# Proteins in laser-microdissected honeycomb cysts from human idiopathic pulmonary fibrosis lungs (1 to 353 of 3531)

Honeycomb cysts are airway-like cystic spaces lined by bronchiolar-type epithelium, and they characterize end-stage idiopathic pulmonary fibrosis. These lesions were cut by laser capture microdissection from formalin-fixed, paraffin-embedded IPF lung sections. Mucus in the cysts is rich in MUC5B, whose promoter variant is the strongest genetic risk factor for the disease.

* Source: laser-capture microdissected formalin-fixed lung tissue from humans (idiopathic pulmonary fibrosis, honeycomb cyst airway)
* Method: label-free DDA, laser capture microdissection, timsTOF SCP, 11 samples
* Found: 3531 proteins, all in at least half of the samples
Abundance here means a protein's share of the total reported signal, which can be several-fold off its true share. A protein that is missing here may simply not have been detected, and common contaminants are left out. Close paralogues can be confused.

| Rank | Gene | Accession | Description | Abundance (%) |
| --- | --- | --- | --- | --- |
| 1 | KRT19 | P08727 | Keratin, type I cytoskeletal 19 | 2.6 |
| 2 | ACTB | P60709 | Actin, cytoplasmic 1 | 2.1 |
| 3 | ALB | P02768 | Albumin | 2 |
| 4 | KRT8 | P05787 | Keratin, type II cytoskeletal 8 | 1.9 |
| 5 | HBB | P68871 | Hemoglobin subunit beta | 1.3 |
| 6 | TUBB4B | P68371 | Tubulin beta-4B chain | 1.3 |
| 7 | ANXA2 | P07355 | Annexin A2 | 1.3 |
| 8 | DSP | P15924 | Desmoplakin | 1.2 |
| 9 | KRT7 | P08729 | Keratin, type II cytoskeletal 7 | 1.1 |
| 10 | COL1A1 | P02452 | Collagen alpha-1(I) chain | 1.1 |
| 11 | HBA1 | P69905 | Hemoglobin subunit alpha | 0.91 |
| 12 | H4C1 | P62805 | Histone H4 | 0.8 |
| 13 | H2BC12 | O60814 | Histone H2B type 1-K | 0.78 |
| 14 | KRT18 | P05783 | Keratin, type I cytoskeletal 18 | 0.75 |
| 15 | PLEC | Q15149 | Plectin | 0.7 |
| 16 | HSP90AA1 | P07900 | Heat shock protein HSP 90-alpha | 0.66 |
| 17 | AHNAK | Q09666 | Neuroblast differentiation-associated protein AHNAK | 0.64 |
| 18 | HSPA5 | P11021 | Endoplasmic reticulum chaperone BiP | 0.63 |
| 19 | LMNA | P02545 | Prelamin-A/C | 0.63 |
| 20 | VIM | P08670 | Vimentin | 0.61 |
| 21 | PKM | P14618 | Pyruvate kinase PKM | 0.58 |
| 22 | HSPA8 | P11142 | Heat shock cognate 71 kDa protein | 0.57 |
| 23 | GAPDH | P04406 | Glyceraldehyde-3-phosphate dehydrogenase | 0.57 |
| 24 | H2AC11 | P0C0S8 | Histone H2A type 1 | 0.54 |
| 25 | PRDX1 | Q06830 | Peroxiredoxin-1 | 0.51 |
| 26 | MYH9 | P35579 | Myosin-9 | 0.49 |
| 27 | TUBA1A | Q71U36 | Tubulin alpha-1A chain | 0.48 |
| 28 | CAPS | Q13938 | Calcyphosin | 0.48 |
| 29 | ANXA1 | P04083 | Annexin A1 | 0.48 |
| 30 | EEF1A1 | P68104 | Elongation factor 1-alpha 1 | 0.48 |
| 31 | MUC5B | Q9HC84 | Mucin-5B | 0.47 |
| 32 | S100A6 | P06703 | Protein S100-A6 | 0.45 |
| 33 | JUP | P14923 | Junction plakoglobin | 0.45 |
| 34 | HNRNPM | P52272 | Heterogeneous nuclear ribonucleoprotein M | 0.41 |
| 35 | COL3A1 | P02461 | Collagen alpha-1(III) chain | 0.41 |
| 36 | HSP90B1 | P14625 | Endoplasmin | 0.41 |
| 37 | BPIFB1 | Q8TDL5 | BPI fold-containing family B member 1 | 0.41 |
| 38 | HSPA1A | P0DMV8 | Heat shock 70 kDa protein 1A | 0.4 |
| 39 | RPS27A | P62979 | Ubiquitin-ribosomal protein eS31 fusion protein | 0.4 |
| 40 | TPPP3 | Q9BW30 | Tubulin polymerization-promoting protein family member 3 | 0.39 |
| 41 | COL1A2 | P08123 | Collagen alpha-2(I) chain | 0.39 |
| 42 | ENO1 | P06733 | Alpha-enolase | 0.38 |
| 43 | PDIA3 | P30101 | Protein disulfide-isomerase A3 | 0.37 |
| 44 | H1-4 | P10412 | Histone H1.4 | 0.35 |
| 45 | ATP5F1B | P06576 | ATP synthase F(1) complex subunit beta, mitochondrial | 0.35 |
| 46 | DYNC1H1 | Q14204 | Cytoplasmic dynein 1 heavy chain 1 | 0.34 |
| 47 | ATP1A1 | P05023 | Sodium/potassium-transporting ATPase subunit alpha-1 | 0.34 |
| 48 | ATP5F1A | P25705 | ATP synthase F(1) complex subunit alpha, mitochondrial | 0.34 |
| 49 | EZR | P15311 | Ezrin | 0.33 |
| 50 | H3C1 | P68431 | Histone H3.1 | 0.31 |
| 51 | HNRNPA2B1 | P22626 | Heterogeneous nuclear ribonucleoproteins A2/B1 | 0.31 |
| 52 | ALDH2 | P05091 | Aldehyde dehydrogenase, mitochondrial | 0.29 |
| 53 | FLNB | O75369 | Filamin-B | 0.29 |
| 54 | TAGLN2 | P37802 | Transgelin-2 | 0.29 |
| 55 | IGHG1 | P01857 | Immunoglobulin heavy constant gamma 1 | 0.29 |
| 56 | AGR3 | Q8TD06 | Anterior gradient protein 3 | 0.29 |
| 57 | GSTP1 | P09211 | Glutathione S-transferase P | 0.29 |
| 58 | CTSD | P07339 | Cathepsin D | 0.28 |
| 59 | CLTC | Q00610 | Clathrin heavy chain 1 | 0.27 |
| 60 | PPIA | P62937 | Peptidyl-prolyl cis-trans isomerase A | 0.27 |
| 61 | EEF2 | P13639 | Elongation factor 2 | 0.27 |
| 62 | MYH14 | Q7Z406 | Myosin-14 | 0.27 |
| 63 | C3 | P01024 | Complement C3 | 0.26 |
| 64 | MAPRE3 | Q9UPY8 | Microtubule-associated protein RP/EB family member 3 | 0.26 |
| 65 | YWHAE | P62258 | 14-3-3 protein epsilon | 0.25 |
| 66 | UBA6 | A0AVT1 | Ubiquitin-like modifier-activating enzyme 6 | 0.25 |
| 67 | IQGAP1 | P46940 | Ras GTPase-activating-like protein IQGAP1 | 0.24 |
| 68 | FLNA | P21333 | Filamin-A | 0.24 |
| 69 | HNRNPK | P61978 | Heterogeneous nuclear ribonucleoprotein K | 0.24 |
| 70 | ACTN4 | O43707 | Alpha-actinin-4 | 0.24 |
| 71 | SPTAN1 | Q13813 | Spectrin alpha chain, non-erythrocytic 1 | 0.23 |
| 72 | HSPD1 | P10809 | 60 kDa heat shock protein, mitochondrial | 0.23 |
| 73 | MSN | P26038 | Moesin | 0.23 |
| 74 | TKT | P29401 | Transketolase | 0.23 |
| 75 | ALDH1A1 | P00352 | Aldehyde dehydrogenase 1A1 | 0.22 |
| 76 | GGCT | O75223 | Gamma-glutamylcyclotransferase | 0.22 |
| 77 | PGK1 | P00558 | Phosphoglycerate kinase 1 | 0.22 |
| 78 | GSTA2 | P09210 | Glutathione S-transferase A2 | 0.21 |
| 79 | GSN | P06396 | Gelsolin | 0.21 |
| 80 | P4HB | P07237 | Protein disulfide-isomerase | 0.21 |
| 81 | TPI1 | P60174 | Triosephosphate isomerase | 0.21 |
| 82 | IGHA1 | P01876 | Immunoglobulin heavy constant alpha 1 | 0.21 |
| 83 | HSP90AB1 | P08238 | Heat shock protein HSP 90-beta | 0.2 |
| 84 | SPTBN1 | Q01082 | Spectrin beta chain, non-erythrocytic 1 | 0.2 |
| 85 | MVP | Q14764 | Major vault protein | 0.2 |
| 86 | ANXA5 | P08758 | Annexin A5 | 0.2 |
| 87 | TF | P02787 | Serotransferrin | 0.2 |
| 88 | TGM2 | P21980 | Protein-glutamine gamma-glutamyltransferase 2 | 0.19 |
| 89 | IGKC | P01834 | Immunoglobulin kappa constant | 0.19 |
| 90 | AGR2 | O95994 | Anterior gradient protein 2 homolog | 0.19 |
| 91 | CALM1 | P0DP23 | Calmodulin-1 | 0.19 |
| 92 | ANXA4 | P09525 | Annexin A4 | 0.19 |
| 93 | HSPB1 | P04792 | Heat shock protein beta-1 | 0.19 |
| 94 | PRDX5 | P30044 | Peroxiredoxin-5, mitochondrial | 0.18 |
| 95 | ALDOA | P04075 | Fructose-bisphosphate aldolase A | 0.18 |
| 96 | HNRNPC | P07910 | Heterogeneous nuclear ribonucleoproteins C1/C2 | 0.18 |
| 97 | SELENBP1 | Q13228 | Methanethiol oxidase | 0.17 |
| 98 | VCL | P18206 | Vinculin | 0.17 |
| 99 | RRBP1 | Q9P2E9 | Ribosome-binding protein 1 | 0.17 |
| 100 | CAT | P04040 | Catalase | 0.17 |
| 101 | MDH2 | P40926 | Malate dehydrogenase, mitochondrial | 0.16 |
| 102 | PRKDC | P78527 | DNA-dependent protein kinase catalytic subunit | 0.16 |
| 103 | VCP | P55072 | Transitional endoplasmic reticulum ATPase | 0.16 |
| 104 | TUBA3E | Q6PEY2 | Tubulin alpha-3E chain | 0.16 |
| 105 | MPO | P05164 | Myeloperoxidase | 0.16 |
| 106 | LDHB | P07195 | L-lactate dehydrogenase B chain | 0.16 |
| 107 | SERPINB1 | P30740 | Leukocyte elastase inhibitor | 0.16 |
| 108 | S100A11 | P31949 | Protein S100-A11 | 0.16 |
| 109 | CROCC | Q5TZA2 | Rootletin | 0.16 |
| 110 | PDIA4 | P13667 | Protein disulfide-isomerase A4 | 0.16 |
| 111 | EPPK1 | P58107 | Epiplakin | 0.15 |
| 112 | PFN1 | P07737 | Profilin-1 | 0.15 |
| 113 | TUFM | P49411 | Elongation factor Tu, mitochondrial | 0.15 |
| 114 | AIDA | Q96BJ3 | Axin interactor, dorsalization-associated protein | 0.15 |
| 115 | YWHAZ | P63104 | 14-3-3 protein zeta/delta | 0.15 |
| 116 | PPL | O60437 | Periplakin | 0.14 |
| 117 | HSPA9 | P38646 | Stress-70 protein, mitochondrial | 0.14 |
| 118 | CTNNA1 | P35221 | Catenin alpha-1 | 0.14 |
| 119 | EPHX1 | P07099 | Epoxide hydrolase 1 | 0.13 |
| 120 | IDH1 | O75874 | Isocitrate dehydrogenase [NADP] cytoplasmic | 0.13 |
| 121 | PRDX2 | P32119 | Peroxiredoxin-2 | 0.13 |
| 122 | GDI2 | P50395 | Rab GDP dissociation inhibitor beta | 0.13 |
| 123 | CFL1 | P23528 | Cofilin-1 | 0.13 |
| 124 | PKP1 | Q13835 | Plakophilin-1 | 0.13 |
| 125 | RPS3 | P23396 | Small ribosomal subunit protein uS3 | 0.13 |
| 126 | LDHA | P00338 | L-lactate dehydrogenase A chain | 0.13 |
| 127 | HNRNPU | Q00839 | Heterogeneous nuclear ribonucleoprotein U | 0.13 |
| 128 | RUVBL2 | Q9Y230 | RuvB-like 2 | 0.13 |
| 129 | ATP2A2 | P16615 | Sarcoplasmic/endoplasmic reticulum calcium ATPase 2 | 0.13 |
| 130 | FABP5 | Q01469 | Fatty acid-binding protein 5 | 0.12 |
| 131 | TXN | P10599 | Thioredoxin | 0.12 |
| 132 | SRI | P30626 | Sorcin | 0.12 |
| 133 | GLUD1 | P00367 | Glutamate dehydrogenase 1, mitochondrial | 0.12 |
| 134 | PPIB | P23284 | Peptidyl-prolyl cis-trans isomerase B | 0.12 |
| 135 | PIGR | P01833 | Polymeric immunoglobulin receptor | 0.12 |
| 136 | PABPC1 | P11940 | Polyadenylate-binding protein 1 | 0.12 |
| 137 | HNRNPA1 | P09651 | Heterogeneous nuclear ribonucleoprotein A1 | 0.12 |
| 138 | CCT8 | P50990 | T-complex protein 1 subunit theta | 0.12 |
| 139 | LTF | P02788 | Lactotransferrin | 0.12 |
| 140 | H3-7 | Q5TEC6 | Histone H3-7 | 0.11 |
| 141 | NONO | Q15233 | Non-POU domain-containing octamer-binding protein | 0.11 |
| 142 | PARK7 | Q99497 | Parkinson disease protein 7 | 0.11 |
| 143 | HK1 | P19367 | Hexokinase-1 | 0.11 |
| 144 | PCBP1 | Q15365 | Poly(rC)-binding protein 1 | 0.11 |
| 145 | MYL6 | P60660 | Myosin light polypeptide 6 | 0.11 |
| 146 | RACK1 | P63244 | Small ribosomal subunit protein RACK1 | 0.11 |
| 147 | AHCY | P23526 | Adenosylhomocysteinase | 0.11 |
| 148 | LMNB1 | P20700 | Lamin-B1 | 0.11 |
| 149 | MYOF | Q9NZM1 | Myoferlin | 0.11 |
| 150 | PML | P29590 | Protein PML | 0.11 |
| 151 | TPM4 | P67936 | Tropomyosin alpha-4 chain | 0.11 |
| 152 | LMNB2 | Q03252 | Lamin-B2 | 0.11 |
| 153 | S100A9 | P06702 | Protein S100-A9 | 0.11 |
| 154 | TUBB | P07437 | Tubulin beta chain | 0.1 |
| 155 | TLN1 | Q9Y490 | Talin-1 | 0.1 |
| 156 | AZGP1 | P25311 | Zinc-alpha-2-glycoprotein | 0.1 |
| 157 | CNDP2 | Q96KP4 | Cytosolic non-specific dipeptidase | 0.1 |
| 158 | ARG1 | P05089 | Arginase-1 | 0.1 |
| 159 | GPI | P06744 | Glucose-6-phosphate isomerase | 0.1 |
| 160 | HADHB | P55084 | Trifunctional enzyme subunit beta, mitochondrial | 0.1 |
| 161 | RPN1 | P04843 | Dolichyl-diphosphooligosaccharide--protein glycosyltransferase subunit 1 | 0.1 |
| 162 | RPSA | P08865 | Small ribosomal subunit protein uS2 | 0.1 |
| 163 | UFC1 | Q9Y3C8 | Ubiquitin-fold modifier-conjugating enzyme 1 | 0.099 |
| 164 | FBN1 | P35555 | Fibrillin-1 | 0.099 |
| 165 | LGALS3 | P17931 | Galectin-3 | 0.099 |
| 166 | NCL | P19338 | Nucleolin | 0.098 |
| 167 | DDX17 | Q92841 | Probable ATP-dependent RNA helicase DDX17 | 0.098 |
| 168 | COL6A3 | P12111 | Collagen alpha-3(VI) chain | 0.098 |
| 169 | RPL13 | P26373 | Large ribosomal subunit protein eL13 | 0.098 |
| 170 | XRCC6 | P12956 | X-ray repair cross-complementing protein 6 | 0.097 |
| 171 | SAMHD1 | Q9Y3Z3 | Deoxynucleoside triphosphate triphosphohydrolase SAMHD1 | 0.095 |
| 172 | CANX | P27824 | Calnexin | 0.095 |
| 173 | DDX23 | Q9BUQ8 | Probable ATP-dependent RNA helicase DDX23 | 0.094 |
| 174 | CAP1 | Q01518 | Adenylyl cyclase-associated protein 1 | 0.094 |
| 175 | RPS9 | P46781 | Small ribosomal subunit protein uS4 | 0.093 |
| 176 | YWHAB | P31946 | 14-3-3 protein beta/alpha | 0.093 |
| 177 | SERPINA1 | P01009 | Alpha-1-antitrypsin | 0.093 |
| 178 | ARF3 | P61204 | ADP-ribosylation factor 3 | 0.093 |
| 179 | LTA4H | P09960 | Leukotriene A-4 hydrolase | 0.093 |
| 180 | RPS18 | P62269 | Small ribosomal subunit protein uS13 | 0.093 |
| 181 | CAPN1 | P07384 | Calpain-1 catalytic subunit | 0.092 |
| 182 | PODN | Q7Z5L7 | Podocan | 0.091 |
| 183 | DHX9 | Q08211 | ATP-dependent RNA helicase A | 0.09 |
| 184 | PHB2 | Q99623 | Prohibitin-2 | 0.09 |
| 185 | H1-5 | P16401 | Histone H1.5 | 0.09 |
| 186 | CLU | P10909 | Clusterin | 0.089 |
| 187 | UBA1 | P22314 | Ubiquitin-like modifier-activating enzyme 1 | 0.089 |
| 188 | TMSB4X | P62328 | Thymosin beta-4 | 0.089 |
| 189 | ALDH7A1 | P49419 | Alpha-aminoadipic semialdehyde dehydrogenase | 0.089 |
| 190 | RAB14 | P61106 | Ras-related protein Rab-14 | 0.088 |
| 191 | IGHG3 | P01860 | Immunoglobulin heavy constant gamma 3 | 0.088 |
| 192 | SND1 | Q7KZF4 | Staphylococcal nuclease domain-containing protein 1 | 0.088 |
| 193 | EIF4A1 | P60842 | Eukaryotic initiation factor 4A-I | 0.087 |
| 194 | PDCD6IP | Q8WUM4 | Programmed cell death 6-interacting protein | 0.087 |
| 195 | GOT2 | P00505 | Aspartate aminotransferase, mitochondrial | 0.086 |
| 196 | RPL23A | P62750 | Large ribosomal subunit protein uL23 | 0.086 |
| 197 | ACO2 | Q99798 | Aconitate hydratase, mitochondrial | 0.085 |
| 198 | DPYSL2 | Q16555 | Dihydropyrimidinase-related protein 2 | 0.085 |
| 199 | RPL18 | Q07020 | Large ribosomal subunit protein eL18 | 0.084 |
| 200 | ILF3 | Q12906 | Interleukin enhancer-binding factor 3 | 0.084 |
| 201 | COPA | P53621 | Coatomer subunit alpha | 0.083 |
| 202 | RPS4X | P62701 | Small ribosomal subunit protein eS4, X isoform | 0.083 |
| 203 | RPS3A | P61247 | Small ribosomal subunit protein eS1 | 0.082 |
| 204 | YWHAH | Q04917 | 14-3-3 protein eta | 0.081 |
| 205 | PSME1 | Q06323 | Proteasome activator complex subunit 1 | 0.081 |
| 206 | TALDO1 | P37837 | Transaldolase | 0.081 |
| 207 | ANXA11 | P50995 | Annexin A11 | 0.081 |
| 208 | HSPE1 | P61604 | 10 kDa heat shock protein, mitochondrial | 0.08 |
| 209 | PHB1 | P35232 | Prohibitin 1 | 0.079 |
| 210 | SFPQ | P23246 | Splicing factor, proline- and glutamine-rich | 0.079 |
| 211 | HYOU1 | Q9Y4L1 | Hypoxia up-regulated protein 1 | 0.079 |
| 212 | UGDH | O60701 | UDP-glucose 6-dehydrogenase | 0.079 |
| 213 | LRBA | P50851 | Lipopolysaccharide-responsive and beige-like anchor protein | 0.078 |
| 214 | EEF1D | P29692 | Elongation factor 1-delta | 0.078 |
| 215 | IDH2 | P48735 | Isocitrate dehydrogenase [NADP], mitochondrial | 0.078 |
| 216 | GANAB | Q14697 | Neutral alpha-glucosidase AB | 0.078 |
| 217 | RPL7 | P18124 | Large ribosomal subunit protein uL30 | 0.078 |
| 218 | XRCC5 | P13010 | X-ray repair cross-complementing protein 5 | 0.078 |
| 219 | PDLIM1 | O00151 | PDZ and LIM domain protein 1 | 0.077 |
| 220 | RPL6 | Q02878 | Large ribosomal subunit protein eL6 | 0.076 |
| 221 | RBMX | P38159 | RNA-binding motif protein, X chromosome | 0.076 |
| 222 | ALDH9A1 | P49189 | 4-trimethylaminobutyraldehyde dehydrogenase | 0.076 |
| 223 | FUBP1 | Q96AE4 | Far upstream element-binding protein 1 | 0.076 |
| 224 | PRDX6 | P30041 | Peroxiredoxin-6 | 0.075 |
| 225 | TCP1 | P17987 | T-complex protein 1 subunit alpha | 0.075 |
| 226 | COPB2 | P35606 | Coatomer subunit beta' | 0.075 |
| 227 | EEF1G | P26641 | Elongation factor 1-gamma | 0.075 |
| 228 | RPL4 | P36578 | Large ribosomal subunit protein uL4 | 0.075 |
| 229 | CLIC1 | O00299 | Chloride intracellular channel protein 1 | 0.075 |
| 230 | DNAH5 | Q8TE73 | Dynein axonemal heavy chain 5 | 0.074 |
| 231 | FARP1 | Q9Y4F1 | FERM, ARHGEF and pleckstrin domain-containing protein 1 | 0.074 |
| 232 | RPL5 | P46777 | Large ribosomal subunit protein uL18 | 0.073 |
| 233 | SFTPB | P07988 | Pulmonary surfactant-associated protein B | 0.073 |
| 234 | PEBP1 | P30086 | Phosphatidylethanolamine-binding protein 1 | 0.073 |
| 235 | LMO7 | Q8WWI1 | LIM domain only protein 7 | 0.073 |
| 236 | SERPINB6 | P35237 | Serpin B6 | 0.072 |
| 237 | KHSRP | Q92945 | Far upstream element-binding protein 2 | 0.072 |
| 238 | WDR1 | O75083 | WD repeat-containing protein 1 | 0.072 |
| 239 | AKR1A1 | P14550 | Aldo-keto reductase family 1 member A1 | 0.071 |
| 240 | HNRNPR | O43390 | Heterogeneous nuclear ribonucleoprotein R | 0.071 |
| 241 | SLC25A5 | P05141 | ADP/ATP translocase 2 | 0.071 |
| 242 | CCT2 | P78371 | T-complex protein 1 subunit beta | 0.071 |
| 243 | AKR1C3 | P42330 | Aldo-keto reductase family 1 member C3 | 0.071 |
| 244 | RAB11B | Q15907 | Ras-related protein Rab-11B | 0.071 |
| 245 | HADHA | P40939 | Trifunctional enzyme subunit alpha, mitochondrial | 0.071 |
| 246 | SPTBN2 | O15020 | Spectrin beta chain, non-erythrocytic 2 | 0.07 |
| 247 | RPL7A | P62424 | Large ribosomal subunit protein eL8 | 0.07 |
| 248 | CCT4 | P50991 | T-complex protein 1 subunit delta | 0.07 |
| 249 | H1-2 | P16403 | Histone H1.2 | 0.07 |
| 250 | RPS16 | P62249 | Small ribosomal subunit protein uS9 | 0.07 |
| 251 | VPS35 | Q96QK1 | Vacuolar protein sorting-associated protein 35 | 0.069 |
| 252 | DDX39B | Q13838 | Spliceosome RNA helicase DDX39B | 0.069 |
| 253 | CA1 | P00915 | Carbonic anhydrase 1 | 0.069 |
| 254 | ACADVL | P49748 | Very long-chain specific acyl-CoA dehydrogenase, mitochondrial | 0.069 |
| 255 | ASAH1 | Q13510 | Acid ceramidase | 0.069 |
| 256 | LRPPRC | P42704 | Leucine-rich PPR motif-containing protein, mitochondrial | 0.068 |
| 257 | CYB5A | P00167 | Cytochrome b5 | 0.068 |
| 258 | LCP1 | P13796 | Plastin-2 | 0.068 |
| 259 | CTNNB1 | P35222 | Catenin beta-1 | 0.068 |
| 260 | ANXA3 | P12429 | Annexin A3 | 0.068 |
| 261 | SCGB1A1 | P11684 | Uteroglobin | 0.068 |
| 262 | NUMA1 | Q14980 | Nuclear mitotic apparatus protein 1 | 0.067 |
| 263 | CBR1 | P16152 | Carbonyl reductase [NADPH] 1 | 0.067 |
| 264 | LRRC57 | Q8N9N7 | Leucine-rich repeat-containing protein 57 | 0.067 |
| 265 | CAPZB | P47756 | F-actin-capping protein subunit beta | 0.067 |
| 266 | PRKCSH | P14314 | Glucosidase 2 subunit beta | 0.067 |
| 267 | MAOA | P21397 | Amine oxidase [flavin-containing] A | 0.067 |
| 268 | PDXDC1 | Q6P996 | Pyridoxal-dependent decarboxylase domain-containing protein 1 | 0.066 |
| 269 | RPS11 | P62280 | Small ribosomal subunit protein uS17 | 0.066 |
| 270 | RUVBL1 | Q9Y265 | RuvB-like 1 | 0.066 |
| 271 | SYNE2 | Q8WXH0 | Nesprin-2 | 0.066 |
| 272 | HNRNPA3 | P51991 | Heterogeneous nuclear ribonucleoprotein A3 | 0.065 |
| 273 | RPL31 | P62899 | Large ribosomal subunit protein eL31 | 0.065 |
| 274 | CCT3 | P49368 | T-complex protein 1 subunit gamma | 0.065 |
| 275 | ATP5PO | P48047 | ATP synthase peripheral stalk subunit OSCP, mitochondrial | 0.065 |
| 276 | DEFA1 | P59665 | Neutrophil defensin 1 | 0.064 |
| 277 | SLPI | P03973 | Antileukoproteinase | 0.064 |
| 278 | MIF | P14174 | Macrophage migration inhibitory factor | 0.063 |
| 279 | EPRS1 | P07814 | Bifunctional glutamate/proline--tRNA ligase | 0.063 |
| 280 | FASN | P49327 | Fatty acid synthase | 0.062 |
| 281 | SRSF1 | Q07955 | Serine/arginine-rich splicing factor 1 | 0.061 |
| 282 | ALOX15 | P16050 | Polyunsaturated fatty acid lipoxygenase ALOX15 | 0.061 |
| 283 | RAB1A | P62820 | Ras-related protein Rab-1A | 0.061 |
| 284 | HP | P00738 | Haptoglobin | 0.061 |
| 285 | TUBB2A | Q13885 | Tubulin beta-2A chain | 0.061 |
| 286 | ANXA7 | P20073 | Annexin A7 | 0.061 |
| 287 | CKAP4 | Q07065 | Cytoskeleton-associated protein 4 | 0.06 |
| 288 | TRIM28 | Q13263 | Transcription intermediary factor 1-beta | 0.06 |
| 289 | PDIA6 | Q15084 | Protein disulfide-isomerase A6 | 0.06 |
| 290 | PGD | P52209 | 6-phosphogluconate dehydrogenase, decarboxylating | 0.06 |
| 291 | CCT5 | P48643 | T-complex protein 1 subunit epsilon | 0.06 |
| 292 | RPS25 | P62851 | Small ribosomal subunit protein eS25 | 0.06 |
| 293 | HBD | P02042 | Hemoglobin subunit delta | 0.059 |
| 294 | RPL8 | P62917 | Large ribosomal subunit protein uL2 | 0.059 |
| 295 | KTN1 | Q86UP2 | Kinectin | 0.059 |
| 296 | RPL22 | P35268 | Large ribosomal subunit protein eL22 | 0.059 |
| 297 | RTCB | Q9Y3I0 | RNA-splicing ligase RtcB homolog | 0.059 |
| 298 | HNRNPL | P14866 | Heterogeneous nuclear ribonucleoprotein L | 0.058 |
| 299 | LASP1 | Q14847 | LIM and SH3 domain protein 1 | 0.058 |
| 300 | NPEPPS | P55786 | Puromycin-sensitive aminopeptidase | 0.058 |
| 301 | SRSF2 | Q01130 | Serine/arginine-rich splicing factor 2 | 0.057 |
| 302 | MACROH2A1 | O75367 | Core histone macro-H2A.1 | 0.056 |
| 303 | LAP3 | P28838 | Cytosol aminopeptidase | 0.056 |
| 304 | ERICH3 | Q5RHP9 | Glutamate-rich protein 3 | 0.056 |
| 305 | LGALS7 | P47929 | Galectin-7 | 0.055 |
| 306 | CAPN2 | P17655 | Calpain-2 catalytic subunit | 0.055 |
| 307 | SFN | P31947 | 14-3-3 protein sigma | 0.055 |
| 308 | HNRNPH1 | P31943 | Heterogeneous nuclear ribonucleoprotein H | 0.055 |
| 309 | CTSB | P07858 | Cathepsin B | 0.055 |
| 310 | HDLBP | Q00341 | Vigilin | 0.055 |
| 311 | IMMT | Q16891 | MICOS complex subunit MIC60 | 0.055 |
| 312 | ASS1 | P00966 | Argininosuccinate synthase | 0.055 |
| 313 | RPS14 | P62263 | Small ribosomal subunit protein uS11 | 0.054 |
| 314 | SEPTIN9 | Q9UHD8 | Septin-9 | 0.054 |
| 315 | CTTN | Q14247 | Src substrate cortactin | 0.054 |
| 316 | RPL15 | P61313 | Large ribosomal subunit protein eL15 | 0.054 |
| 317 | PA2G4 | Q9UQ80 | Proliferation-associated protein 2G4 | 0.054 |
| 318 | EVPL | Q92817 | Envoplakin | 0.054 |
| 319 | A2M | P01023 | Alpha-2-macroglobulin | 0.054 |
| 320 | DDAH1 | O94760 | N(G),N(G)-dimethylarginine dimethylaminohydrolase 1 | 0.053 |
| 321 | CCT6A | P40227 | T-complex protein 1 subunit zeta | 0.053 |
| 322 | CAND1 | Q86VP6 | Cullin-associated NEDD8-dissociated protein 1 | 0.053 |
| 323 | VDAC1 | P21796 | Non-selective voltage-gated ion channel VDAC1 | 0.053 |
| 324 | CTNND1 | O60716 | Catenin delta-1 | 0.053 |
| 325 | CES1 | P23141 | Liver carboxylesterase 1 | 0.053 |
| 326 | STOM | P27105 | Stomatin | 0.052 |
| 327 | PYGB | P11216 | Glycogen phosphorylase, brain form | 0.052 |
| 328 | HNRNPF | P52597 | Heterogeneous nuclear ribonucleoprotein F | 0.052 |
| 329 | LYZ | P61626 | Lysozyme C | 0.052 |
| 330 | RPL11 | P62913 | Large ribosomal subunit protein uL5 | 0.051 |
| 331 | EIF4A3 | P38919 | Eukaryotic initiation factor 4A-III | 0.051 |
| 332 | AK1 | P00568 | Adenylate kinase isoenzyme 1 | 0.051 |
| 333 | CLPX | O76031 | ATP-dependent clpX-like chaperone, mitochondrial | 0.051 |
| 334 | KIF5B | P33176 | Kinesin-1 heavy chain | 0.05 |
| 335 | RNH1 | P13489 | Ribonuclease inhibitor | 0.05 |
| 336 | ARVCF | O00192 | Splicing regulator ARVCF | 0.05 |
| 337 | STIP1 | P31948 | Stress-induced-phosphoprotein 1 | 0.05 |
| 338 | ACTR3 | P61158 | Actin-related protein 3 | 0.05 |
| 339 | ALDH3A1 | P30838 | Aldehyde dehydrogenase, dimeric NADP-preferring | 0.05 |
| 340 | BLMH | Q13867 | Bleomycin hydrolase | 0.05 |
| 341 | ATP1B1 | P05026 | Sodium/potassium-transporting ATPase subunit beta-1 | 0.05 |
| 342 | ARCN1 | P48444 | Coatomer subunit delta | 0.05 |
| 343 | ACTN1 | P12814 | Alpha-actinin-1 | 0.05 |
| 344 | S100A8 | P05109 | Protein S100-A8 | 0.05 |
| 345 | SF3B3 | Q15393 | Splicing factor 3B subunit 3 | 0.05 |
| 346 | AK2 | P54819 | Adenylate kinase 2, mitochondrial | 0.05 |
| 347 | SLC25A3 | Q00325 | Solute carrier family 25 member 3 | 0.049 |
| 348 | PTBP1 | P26599 | Polypyrimidine tract-binding protein 1 | 0.049 |
| 349 | CALR | P27797 | Calreticulin | 0.049 |
| 350 | VDAC2 | P45880 | Non-selective voltage-gated ion channel VDAC2 | 0.049 |
| 351 | MACF1 | Q9UPN3 | Microtubule-actin cross-linking factor 1, isoforms 1/2/3/4/5 | 0.049 |
| 352 | HSPA4 | P34932 | Heat shock 70 kDa protein 4 | 0.049 |
| 353 | DDB1 | Q16531 | DNA damage-binding protein 1 | 0.049 |

Mucin-5B, BPIFB1, uteroglobin and mucin-1 reflect the mucus-secreting lining and cyst contents. Calcyphosin and TPPP3 point to ciliated cells. Albumin and hemoglobin are prominent, as expected for tissue that holds blood and fluid.